Schizosaccharomyces pombe urg1 – Uracil-regulated protein 1

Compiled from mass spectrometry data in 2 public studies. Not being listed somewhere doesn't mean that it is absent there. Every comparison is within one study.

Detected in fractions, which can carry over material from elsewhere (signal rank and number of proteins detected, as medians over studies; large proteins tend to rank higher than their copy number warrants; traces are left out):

cultured cells, culture medium | rank 320 of 2800 (1 study)

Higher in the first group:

Schizosaccharomyces pombe whole-cell lysates | phosphate-free medium for 4 h vs before starvation | 16-fold
Schizosaccharomyces pombe whole-cell lysates | phosphate-free medium for 8 h vs before starvation | 15-fold
Schizosaccharomyces pombe whole-cell lysates | phosphate-free medium for 12 h vs before starvation | 9.6-fold
Schizosaccharomyces pombe whole-cell lysates | phosphate-free medium for 24 h vs before starvation | 3.4-fold
culture medium of Schizosaccharomyces pombe cells grown in defined synthetic medium for 12 h | phosphate starvation for 12 h vs phosphate-replete medium | 3.3-fold (n=3)